**Danio rerio nppb – Natriuretic peptide**

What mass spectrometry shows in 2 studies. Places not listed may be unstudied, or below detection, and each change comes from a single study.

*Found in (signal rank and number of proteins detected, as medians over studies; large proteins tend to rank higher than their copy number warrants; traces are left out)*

  atrium: rank 820 of 5300 (1 study)
  heart atrium: rank 350 of 830 (1 study)
  ventricle: rank 2100 of 5000 (1 study)